## Ruegeria pomeroyi DSS-3 metabolites after adding glucose plus homarine versus glucose alone

Ruegeria pomeroyi DSS-3 pregrown on glucose minimal medium received either glucose with ammonium or a mix of a smaller amount of glucose and homarine with ammonium, and cells were filtered after two hours. Homarine (N-methylpicolinic acid) is a phytoplankton metabolite that this bacterium degrades via the hom operon, with N-methylglutamate dehydrogenase turning N-methylglutamate into glutamate. The two arms also differ in how much glucose was added.

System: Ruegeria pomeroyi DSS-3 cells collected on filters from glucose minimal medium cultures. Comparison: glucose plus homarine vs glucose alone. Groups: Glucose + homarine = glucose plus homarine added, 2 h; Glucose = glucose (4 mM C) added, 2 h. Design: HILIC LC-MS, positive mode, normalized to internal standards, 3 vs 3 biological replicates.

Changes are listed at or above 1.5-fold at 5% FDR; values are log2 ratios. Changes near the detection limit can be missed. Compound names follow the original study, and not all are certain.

Of 17 compounds tested, 2 were higher and 1 lower in “Glucose + homarine” than in “Glucose”.

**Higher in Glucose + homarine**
Name	Log2 ratio	Consistent replicates
N-Methylglutamic acid	+2.1	3/3
Proline	+0.8	3/3

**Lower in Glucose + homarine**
Name	Log2 ratio	Consistent replicates
Arginine	-0.7	3/3

N-methylglutamic acid, an intermediate of homarine breakdown, shows the largest rise. The shifts in proline and arginine are modest.